**ACSL1 – Long-chain-fatty-acid--CoA ligase, Felis catus**

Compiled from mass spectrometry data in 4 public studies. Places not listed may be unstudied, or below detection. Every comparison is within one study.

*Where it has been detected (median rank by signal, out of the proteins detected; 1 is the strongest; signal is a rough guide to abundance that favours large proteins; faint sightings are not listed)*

- renal cortex | no. 31 of 2600 (1 study)
- renal medulla | no. 55 of 2400 (1 study)
- adipose tissue | no. 26 of 350 (1 study)
- heart | no. 140 of 530 (1 study)
- oocytes | no. 530 of 3200 (1 study)
- skeletal muscle | no. 460 of 2100 (1 study)
- connective tissue | no. 810 of 1800 (1 study)